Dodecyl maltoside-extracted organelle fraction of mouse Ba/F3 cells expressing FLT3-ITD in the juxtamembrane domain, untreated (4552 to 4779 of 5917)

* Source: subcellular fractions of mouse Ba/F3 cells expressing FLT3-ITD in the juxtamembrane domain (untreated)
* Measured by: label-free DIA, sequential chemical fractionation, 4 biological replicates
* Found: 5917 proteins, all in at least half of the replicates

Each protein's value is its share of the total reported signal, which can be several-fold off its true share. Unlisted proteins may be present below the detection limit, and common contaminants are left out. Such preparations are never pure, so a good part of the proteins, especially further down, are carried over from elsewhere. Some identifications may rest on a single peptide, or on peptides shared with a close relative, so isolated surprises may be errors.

* Rsf1; 6.7 ppm
* Arv1 Protein ARV1; 6.7 ppm, usual location: endoplasmic reticulum
* Trmt2a tRNA (uracil-5-)-methyltransferase homolog A; 6.7 ppm, usual location: cytoplasm and cytosol
* Junb Transcription factor JunB; 6.7 ppm, usual location: nucleus
* Cyp4f13; 6.7 ppm
* Alkbh1 Nucleic acid dioxygenase ALKBH1; 6.6 ppm, usual location: nucleus
* Orc1 Origin recognition complex subunit 1; 6.6 ppm, usual location: nucleus
* Ltn1 E3 ubiquitin-protein ligase listerin; 6.6 ppm, usual location: cytoplasm and cytosol
* Slc22a15 Solute carrier family 22 member 15; 6.6 ppm, usual location: cell membrane
* Slc25a29 Mitochondrial basic amino acids transporter; 6.6 ppm, usual location: mitochondrion
* Cdk4 Cyclin-dependent kinase 4; 6.6 ppm, usual location: cytoplasm and nucleus
* Ksr1 Kinase suppressor of Ras 1; 6.6 ppm, usual location: cytoplasm and membrane
* Tspan32 Tetraspanin-32; 6.6 ppm, usual location: membrane
* Cdc123 Translation initiation factor eIF2 assembly protein; 6.6 ppm, usual location: cytoplasm
* Ung Uracil-DNA glycosylase; 6.6 ppm, usual location: mitochondrion and nucleus
* Bms1; 6.6 ppm
* Helz Probable helicase with zinc finger domain; 6.6 ppm, usual location: nucleus
* Syf2 Pre-mRNA-splicing factor SYF2; 6.6 ppm, usual location: nucleus
* Dctn5 Dynactin subunit 5; 6.6 ppm, usual location: cytoplasm and cytoskeleton
* Napepld N-acyl-phosphatidylethanolamine-hydrolyzing phospholipase D; 6.6 ppm, usual location: Golgi and early endosome membrane
* Nol11 Nucleolar protein 11; 6.6 ppm, usual location: nucleus and nucleolus
* Vps33b Vacuolar protein sorting-associated protein 33B; 6.5 ppm, usual location: late endosome membrane and lysosome
* Pear1 Platelet endothelial aggregation receptor 1; 6.5 ppm, usual location: cell membrane and cell projection
* Zyx Zyxin; 6.5 ppm, usual location: cytoplasm and cytoskeleton
* Eif2b4 Translation initiation factor eIF2B subunit delta; 6.5 ppm, usual location: cytoplasm and cytosol
* Spred1 Sprouty-related, EVH1 domain-containing protein 1; 6.5 ppm, usual location: cell membrane and membrane
* Sfswap Splicing factor, suppressor of white-apricot homolog; 6.5 ppm, usual location: nucleus
* Rab12 Ras-related protein Rab-12; 6.5 ppm, usual location: recycling endosome membrane and lysosome
* Mettl3 N(6)-adenosine-methyltransferase catalytic subunit METTL3; 6.5 ppm, usual location: nucleus and cytoplasm
* Nhlrc2 NHL repeat-containing protein 2; 6.5 ppm, usual location: cytoplasm and cytosol
* Nek6 Serine/threonine-protein kinase Nek6; 6.5 ppm, usual location: cytoplasm and nucleus
* Prkdc DNA-dependent protein kinase catalytic subunit; 6.5 ppm, usual location: nucleus and nucleolus
* Ankmy2 Ankyrin repeat and MYND domain-containing protein 2; 6.5 ppm, usual location: cell projection and cilium
* Mfsd3 Major facilitator superfamily domain-containing protein 3; 6.5 ppm, usual location: membrane
* Engase Cytosolic endo-beta-N-acetylglucosaminidase; 6.5 ppm, usual location: cytoplasm and cytosol
* Atp8b4; 6.4 ppm
* Alg13 UDP-N-acetylglucosamine transferase subunit ALG13; 6.4 ppm, usual location: endoplasmic reticulum
* Ehmt1 Histone-lysine N-methyltransferase EHMT1; 6.4 ppm, usual location: nucleus and chromosome
* Slc25a14 Brain mitochondrial carrier protein 1; 6.4 ppm, usual location: mitochondrion
* Sema4a Semaphorin-4A; 6.4 ppm, usual location: cell membrane
* Aen Apoptosis-enhancing nuclease; 6.4 ppm, usual location: nucleus and nucleolus
* Srd5a3 Polyprenal reductase; 6.4 ppm, usual location: endoplasmic reticulum
* Mkrn1 E3 ubiquitin-protein ligase makorin-1; 6.4 ppm
* Khnyn Protein KHNYN; 6.4 ppm
* Ints11 Integrator complex subunit 11; 6.4 ppm, usual location: nucleus and cytoplasm
* Ttc17 Tetratricopeptide repeat protein 17; 6.4 ppm, usual location: cytoplasm and cell membrane
* Gtf2h4 General transcription factor IIH subunit 4; 6.4 ppm, usual location: nucleus
* Plekha2 Pleckstrin homology domain-containing family A member 2; 6.4 ppm, usual location: cytoplasm and cell membrane
* Nup160 Nuclear pore complex protein Nup160; 6.4 ppm, usual location: nucleus and nuclear pore complex
* Lrp6 Low-density lipoprotein receptor-related protein 6; 6.4 ppm, usual location: cell membrane and endoplasmic reticulum
* Kdm4a Lysine-specific demethylase 4A; 6.3 ppm, usual location: nucleus
* Tubb3 Tubulin beta-3 chain; 6.3 ppm, usual location: cytoplasm and cytoskeleton
* Cmc4 Cx9C motif-containing protein 4; 6.3 ppm, usual location: mitochondrion
* Akap13 A-kinase anchor protein 13; 6.3 ppm, usual location: cytoplasm and cytosol
* Kif16b Kinesin-like protein KIF16B; 6.3 ppm, usual location: cytoplasm and cytoskeleton
* Sde2 Splicing regulator SDE2; 6.3 ppm, usual location: nucleus and cytoplasm
* Slc25a42 Mitochondrial coenzyme A transporter SLC25A42; 6.3 ppm, usual location: mitochondrion
* Naa10 N-alpha-acetyltransferase 10; 6.3 ppm, usual location: cytoplasm and nucleus
* 2310061I04Rik; 6.3 ppm
* Trappc12 Trafficking protein particle complex subunit 12; 6.3 ppm, usual location: endoplasmic reticulum and nucleus
* Pmvk Phosphomevalonate kinase; 6.3 ppm, usual location: cytoplasm and cytosol
* Aftph Aftiphilin; 6.3 ppm, usual location: cytoplasm and perinuclear region
* Mon2 Protein MON2 homolog; 6.3 ppm, usual location: early endosome membrane
* Ly9 T-lymphocyte surface antigen Ly-9; 6.3 ppm, usual location: membrane and cell membrane
* Mfsd14b Hippocampus abundant transcript-like protein 1; 6.3 ppm, usual location: membrane
* Leo1 RNA polymerase-associated protein LEO1; 6.3 ppm, usual location: nucleus
* Fhl3 Four and a half LIM domains protein 3; 6.3 ppm, usual location: nucleus and cytoplasm
* Anapc1 Anaphase-promoting complex subunit 1; 6.3 ppm
* Wasf2 Actin-binding protein WASF2; 6.3 ppm, usual location: cytoplasm and cytoskeleton
* Gle1 mRNA export factor GLE1; 6.3 ppm, usual location: nucleus and cytoplasm
* Tfdp1 Transcription factor Dp-1; 6.3 ppm, usual location: nucleus and cytoplasm
* Ntng2 Netrin-G2; 6.2 ppm, usual location: cell membrane
* Tiprl TIP41-like protein; 6.2 ppm, usual location: cytoplasm
* Becn1 Beclin-1; 6.2 ppm, usual location: cytoplasm and Golgi
* Ahctf1 Protein ELYS; 6.2 ppm, usual location: chromosome and centromere
* Birc6 Dual E2 ubiquitin-conjugating enzyme/E3 ubiquitin-protein ligase BIRC6; 6.2 ppm, usual location: Golgi and endosome
* Htt Huntingtin; 6.2 ppm, usual location: cytoplasm and nucleus
* Znrf2 E3 ubiquitin-protein ligase ZNRF2; 6.2 ppm, usual location: endosome membrane and lysosome
* Dnm3 Dynamin-3; 6.2 ppm, usual location: cytoplasm and cytoskeleton
* Armh1; 6.2 ppm
* Pigp Phosphatidylinositol N-acetylglucosaminyltransferase subunit P; 6.2 ppm, usual location: membrane
* Klhl22 Kelch-like protein 22; 6.2 ppm, usual location: cytoplasm and cytosol
* Hacl1 2-hydroxyacyl-CoA lyase 1; 6.2 ppm, usual location: peroxisome
* Trim27 Zinc finger protein RFP; 6.2 ppm, usual location: nucleus and cytoplasm
* Trex1 Three-prime repair exonuclease 1; 6.2 ppm, usual location: nucleus and cytoplasm
* Fadd FAS-associated death domain protein; 6.2 ppm, usual location: cytoplasm
* Borcs7 BLOC-1-related complex subunit 7; 6.2 ppm, usual location: lysosome
* Tmem120b Transmembrane protein 120B; 6.2 ppm, usual location: nucleus
* Trappc2l Trafficking protein particle complex subunit 2-like protein; 6.2 ppm, usual location: cytoplasm and perinuclear region
* Adk Adenosine kinase; 6.2 ppm, usual location: nucleus and cytoplasm
* Rnpc3 RNA-binding region-containing protein 3; 6.2 ppm, usual location: nucleus
* Ezh2 Histone-lysine N-methyltransferase EZH2; 6.1 ppm, usual location: nucleus and chromosome
* Pdlim7 PDZ and LIM domain protein 7; 6.1 ppm, usual location: cytoplasm and cytoskeleton
* Kdm2a Lysine-specific demethylase 2A; 6.1 ppm, usual location: nucleus and nucleoplasm
* Bag1 BAG family molecular chaperone regulator 1; 6.1 ppm, usual location: nucleus and cytoplasm
* Fam219b Protein FAM219B; 6.1 ppm
* Ciz1; 6.1 ppm
* Ahsa2 Activator of 90 kDa heat shock protein ATPase homolog 2; 6.1 ppm
* Rassf5 Ras association domain-containing protein 5; 6.1 ppm, usual location: cytoplasm and cytoskeleton
* Atxn7l3b Ataxin-7-like protein 3B; 6.1 ppm, usual location: cytoplasm
* Rnf187 E3 ubiquitin-protein ligase RNF187; 6.1 ppm, usual location: cytoplasm and nucleus
* Exoc8 Exocyst complex component 8; 6.1 ppm, usual location: cytoplasm and perinuclear region
* B4galt7 Beta-1,4-galactosyltransferase 7; 6.1 ppm, usual location: Golgi
* Ercc6l DNA excision repair protein ERCC-6-like; 6.1 ppm, usual location: chromosome and centromere
* Med13l Mediator of RNA polymerase II transcription subunit 13-like; 6.1 ppm, usual location: nucleus
* Eif4e2 Eukaryotic translation initiation factor 4E type 2; 6.1 ppm, usual location: cytoplasm and p-body
* Nmral1 NmrA-like family domain-containing protein 1; 6.1 ppm, usual location: cytoplasm and perinuclear region
* Psmg1 Proteasome assembly chaperone 1; 6.1 ppm, usual location: cytoplasm and endoplasmic reticulum
* Apaf1 Apoptotic protease-activating factor 1; 6.1 ppm, usual location: cytoplasm
* Pomt2 Protein O-mannosyl-transferase 2; 6.1 ppm, usual location: endoplasmic reticulum
* Gsk3a Glycogen synthase kinase-3 alpha; 6.1 ppm
* Rsbn1 Lysine-specific demethylase 9; 6 ppm, usual location: nucleus
* Rsrc2 Arginine/serine-rich coiled-coil protein 2; 6 ppm
* Utp4 U3 small nucleolar RNA-associated protein 4 homolog; 6 ppm, usual location: nucleus and nucleolus
* Akr1c13 Aldo-keto reductase family 1 member C13; 6 ppm
* Slc27a1 Long-chain fatty acid transport protein 1; 6 ppm, usual location: cell membrane and mitochondrion
* Noc4l Nucleolar complex protein 4 homolog; 6 ppm, usual location: nucleus and nucleolus
* Pitpnm1 Membrane-associated phosphatidylinositol transfer protein 1; 6 ppm, usual location: cytoplasm and Golgi
* Ppp4r2 Serine/threonine-protein phosphatase 4 regulatory subunit 2; 6 ppm, usual location: cytoplasm and cytoskeleton
* Efl1 Elongation factor-like GTPase 1; 6 ppm
* Mt2 Metallothionein-2; 6 ppm
* Orc5 Origin recognition complex subunit 5; 6 ppm, usual location: nucleus and chromosome
* Stat2 Signal transducer and activator of transcription 2; 6 ppm, usual location: cytoplasm and nucleus
* Cdc23 Cell division cycle protein 23 homolog; 6 ppm
* Ppp5c Serine/threonine-protein phosphatase 5; 6 ppm, usual location: nucleus and cytoplasm
* Laptm5 Lysosomal-associated transmembrane protein 5; 6 ppm, usual location: lysosome
* Cd72 B-cell differentiation antigen CD72; 6 ppm, usual location: membrane
* Pkp4 Plakophilin-4; 6 ppm, usual location: cell junction and desmosome
* Kif2c Kinesin-like protein KIF2C; 6 ppm, usual location: cytoplasm and cytoskeleton
* Renbp N-acylglucosamine 2-epimerase; 6 ppm
* Dsp Desmoplakin; 6 ppm, usual location: cell junction and desmosome
* Dnaaf5 Dynein axonemal assembly factor 5; 6 ppm, usual location: cytoplasm and cytoplasmic granule
* Kif13b; 5.9 ppm
* Wdr7 WD repeat-containing protein 7; 5.9 ppm
* Ncor2 Nuclear receptor corepressor 2; 5.9 ppm, usual location: nucleus
* Fcho1 F-BAR domain only protein 1; 5.9 ppm, usual location: membrane and clathrin-coated pit
* Stk11ip Serine/threonine-protein kinase 11-interacting protein; 5.9 ppm, usual location: cytoplasm
* Elof1 Transcription elongation factor 1 homolog; 5.9 ppm, usual location: nucleus and chromosome
* Ebpl Emopamil-binding protein-like; 5.9 ppm, usual location: endoplasmic reticulum
* Eipr1 EARP and GARP complex-interacting protein 1; 5.9 ppm, usual location: Golgi
* R3hdm1; 5.9 ppm
* Epb41l1 Band 4.1-like protein 1; 5.9 ppm, usual location: cytoplasm and cytoskeleton
* Ppwd1 Peptidylprolyl isomerase domain and WD repeat-containing protein 1; 5.9 ppm, usual location: nucleus
* Eloa Elongin-A; 5.8 ppm, usual location: nucleus
* Prdm5 PR domain zinc finger protein 5; 5.8 ppm, usual location: nucleus
* Ints4 Integrator complex subunit 4; 5.8 ppm, usual location: nucleus and cytoplasm
* Osgep tRNA N6-adenosine threonylcarbamoyltransferase; 5.8 ppm, usual location: cytoplasm and nucleus
* Ipo9 Importin-9; 5.8 ppm, usual location: cytoplasm and nucleus
* Rpp38 Ribonuclease P protein subunit p38; 5.8 ppm, usual location: nucleus and nucleolus
* Nelfe Negative elongation factor E; 5.8 ppm, usual location: nucleus and chromosome
* Ranbp9 Ran-binding protein 9; 5.8 ppm, usual location: cytoplasm and cell membrane
* Dusp12 Dual specificity protein phosphatase 12; 5.8 ppm, usual location: nucleus and cytoplasm
* Tbc1d1 TBC1 domain family member 1; 5.8 ppm, usual location: nucleus
* Dnajb9 DnaJ homolog subfamily B member 9; 5.8 ppm, usual location: endoplasmic reticulum
* Adnp Activity-dependent neuroprotector homeobox protein; 5.8 ppm, usual location: nucleus and chromosome
* Twsg1 Twisted gastrulation protein homolog 1; 5.8 ppm, usual location: secreted
* Tor3a Torsin-3A; 5.8 ppm, usual location: cytoplasm and endoplasmic reticulum
* Prkca Protein kinase C alpha type; 5.8 ppm, usual location: cytoplasm and cell membrane
* Dhps Deoxyhypusine synthase; 5.8 ppm
* Btf3l4 Transcription factor BTF3 homolog 4; 5.8 ppm
* Elmsan1; 5.8 ppm
* Ccnt1 Cyclin-T1; 5.8 ppm, usual location: nucleus
* Thumpd3 tRNA (guanine(6)-N(2))-methyltransferase THUMP3; 5.8 ppm, usual location: cytoplasm
* Chmp2b Charged multivesicular body protein 2b; 5.7 ppm, usual location: cytoplasm and cytosol
* Stk3 Serine/threonine-protein kinase 3; 5.7 ppm, usual location: cytoplasm and nucleus
* Zc3h7b; 5.7 ppm
* Pcmtd2 Protein-L-isoaspartate O-methyltransferase domain-containing protein 2; 5.7 ppm, usual location: cytoplasm
* Utp15 U3 small nucleolar RNA-associated protein 15 homolog; 5.7 ppm, usual location: nucleus and nucleolus
* Hexim1 Protein HEXIM1; 5.7 ppm, usual location: nucleus and cytoplasm
* Vcpip1 Deubiquitinating protein VCPIP1; 5.7 ppm, usual location: nucleus and cytoplasm
* Wdr89 WD repeat-containing protein 89; 5.7 ppm
* Spc24 Kinetochore protein Spc24; 5.7 ppm, usual location: nucleus and chromosome
* Rad23a UV excision repair protein RAD23 homolog A; 5.7 ppm, usual location: nucleus
* Uck1 Uridine-cytidine kinase 1; 5.7 ppm
* Dcps m7GpppX diphosphatase; 5.7 ppm, usual location: cytoplasm and nucleus
* Nop14 Nucleolar protein 14; 5.7 ppm, usual location: nucleus and nucleolus
* Ncf4 Neutrophil cytosol factor 4; 5.7 ppm, usual location: cytoplasm and cytosol
* Map1s Microtubule-associated protein 1S; 5.7 ppm, usual location: nucleus and cytoplasm
* Eri3 ERI1 exoribonuclease 3; 5.7 ppm
* Zfand2b AN1-type zinc finger protein 2B; 5.7 ppm, usual location: endoplasmic reticulum
* Cetn2 Centrin-2; 5.7 ppm, usual location: cytoplasm and cytoskeleton
* Kif4 Chromosome-associated kinesin KIF4; 5.7 ppm, usual location: nucleus and chromosome
* Cetn3 Centrin-3; 5.6 ppm, usual location: cytoplasm and cytoskeleton
* Dnmt3a DNA (cytosine-5)-methyltransferase 3A; 5.6 ppm, usual location: nucleus and chromosome
* Vav1 Proto-oncogene vav; 5.6 ppm
* Nsun5 28S rRNA (cytosine-C(5))-methyltransferase; 5.6 ppm, usual location: nucleus and nucleolus
* Dhx8 ATP-dependent RNA helicase DHX8; 5.6 ppm, usual location: nucleus
* Pet2; 5.6 ppm
* Slc5a3 Sodium/myo-inositol cotransporter; 5.6 ppm, usual location: apical cell membrane and basolateral cell membrane
* Aurka Aurora kinase A; 5.6 ppm, usual location: cytoplasm and cytoskeleton
* Tspan4 Tetraspanin-4; 5.6 ppm, usual location: membrane
* Fbxo22 F-box only protein 22; 5.6 ppm, usual location: cytoplasm and myofibril
* Mcoln1 Mucolipin-1; 5.6 ppm, usual location: late endosome membrane and lysosome
* Grm5 Metabotropic glutamate receptor 5; 5.6 ppm, usual location: cell membrane
* Spin1 Spindlin-1; 5.6 ppm, usual location: nucleus and cytoplasm
* Polr2j DNA-directed RNA polymerase II subunit RPB11; 5.6 ppm, usual location: nucleus
* Micall2 MICAL-like protein 2; 5.6 ppm, usual location: cell membrane and cell junction
* Smarcad1 SWI/SNF-related matrix-associated actin-dependent regulator of chromatin subfamily A containing DEAD/H box 1; 5.5 ppm, usual location: nucleus and chromosome
* Tarbp1 tRNA (guanosine(18)-2'-O)-methyltransferase TARBP1; 5.5 ppm
* Vsig10 V-set and immunoglobulin domain-containing protein 10; 5.5 ppm, usual location: membrane
* Stx11 Syntaxin-11; 5.5 ppm, usual location: membrane and Golgi
* Wnk1 Serine/threonine-protein kinase WNK1; 5.5 ppm, usual location: cytoplasm and nucleus
* Akap9 A-kinase anchor protein 9; 5.5 ppm, usual location: Golgi and cytoplasm
* Arhgap45 Rho GTPase-activating protein 45; 5.5 ppm, usual location: cytoplasm and cell projection
* Klc2 Kinesin light chain 2; 5.5 ppm, usual location: cytoplasm and cytoskeleton
* Rnaseh2b Ribonuclease H2 subunit B; 5.5 ppm, usual location: nucleus
* Bloc1s3 Biogenesis of lysosome-related organelles complex 1 subunit 3; 5.5 ppm, usual location: cytoplasm
* Cir1 Corepressor interacting with RBPJ 1; 5.5 ppm, usual location: nucleus and cytoplasm
* Ppp1r12a Protein phosphatase 1 regulatory subunit 12A; 5.5 ppm, usual location: cytoplasm and cytoskeleton
* Aldh16a1 Aldehyde dehydrogenase family 16 member A1; 5.5 ppm
* Wdr83 WD repeat domain-containing protein 83; 5.5 ppm, usual location: cytoplasm and lysosome
* Taf4; 5.5 ppm
* Scaf4 SR-related and CTD-associated factor 4; 5.5 ppm, usual location: nucleus
* Pdxdc1 Pyridoxal-dependent decarboxylase domain-containing protein 1; 5.5 ppm
* Idh1 Isocitrate dehydrogenase [NADP] cytoplasmic; 5.5 ppm, usual location: cytoplasm and cytosol
* Dnajb4 DnaJ homolog subfamily B member 4; 5.5 ppm, usual location: cytoplasm and cell membrane
* Appl1 DCC-interacting protein 13-alpha; 5.4 ppm, usual location: early endosome membrane and nucleus
* Pan3 PAN2-PAN3 deadenylation complex subunit Pan3; 5.4 ppm, usual location: cytoplasm and p-body
* Gm14548; 5.4 ppm
* Rprd1a Regulation of nuclear pre-mRNA domain-containing protein 1A; 5.4 ppm, usual location: nucleus
* Pdcl3 Phosducin-like protein 3; 5.4 ppm, usual location: cytoplasm and perinuclear region
* Slc35f6 Solute carrier family 35 member F6; 5.4 ppm, usual location: mitochondrion and lysosome
* Usp36 Ubiquitin carboxyl-terminal hydrolase 36; 5.4 ppm, usual location: nucleus and nucleolus
* Tma7 Translation machinery-associated protein 7; 5.4 ppm
* Med11 Mediator of RNA polymerase II transcription subunit 11; 5.4 ppm, usual location: nucleus
* Rundc1 RUN domain-containing protein 1; 5.4 ppm
* Ube2g1 Ubiquitin-conjugating enzyme E2 G1; 5.4 ppm
* Fndc3b Fibronectin type III domain-containing protein 3B; 5.4 ppm, usual location: membrane